**SAM50-like protein SPAC17C9.06 (SPAC17C9.06) in Schizosaccharomyces pombe**

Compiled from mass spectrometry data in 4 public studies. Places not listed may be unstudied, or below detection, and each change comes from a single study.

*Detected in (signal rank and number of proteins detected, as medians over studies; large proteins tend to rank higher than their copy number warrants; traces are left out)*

- cultured cells  rank 1100 of 2400 (3 studies, 1100 to 1600)

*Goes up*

- fission yeast p41-nmt1:slp1 cells grown in EMM | thiamine (3 h, slp1 repression) vs no thiamine (3 h) | 1.6x (n=4)
- fission yeast p41-nmt1:slp1 cells grown in EMM | thiamine (4 h, slp1 repression) vs 0 h | 1.7x (n=4)
- fission yeast p41-nmt1:slp1 cells grown in EMM | thiamine (5 h, slp1 repression) vs 0 h | 1.8x (n=4)
- fission yeast p41-nmt1:slp1 cells grown in EMM | thiamine (6 h, slp1 repression) vs 0 h | 1.9x (n=4)
- Schizosaccharomyces pombe whole-cell lysates | phosphate-free medium for 4 h vs before starvation | 1.4x
- Schizosaccharomyces pombe whole-cell lysates | phosphate-free medium for 8 h vs before starvation | 2x
- Schizosaccharomyces pombe whole-cell lysates | phosphate-free medium for 12 h vs before starvation | 2.3x
- Schizosaccharomyces pombe whole-cell lysates | phosphate-free medium for 24 h vs before starvation | 3x